## Xenopus tropicalis sf3b3 (Splicing factor 3b subunit 3) [A0A6I8QV33]

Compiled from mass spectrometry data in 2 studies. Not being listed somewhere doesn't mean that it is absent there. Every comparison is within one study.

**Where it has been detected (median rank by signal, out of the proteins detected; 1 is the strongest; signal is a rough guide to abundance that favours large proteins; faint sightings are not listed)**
toe tip with claw | rank 620 of 2100 (1 study)
embryo | rank 670 of 1900 (1 study)
toe tip | rank 1100 of 2300 (1 study)
back skin | rank 1300 of 2100 (1 study)

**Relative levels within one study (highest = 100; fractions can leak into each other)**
toe tip with claw 100, toe tip 28, back skin 20

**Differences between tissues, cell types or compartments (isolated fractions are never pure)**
clawed inner toe tips vs back skin, in Xenopus tropicalis: 4.8x higher (n=3)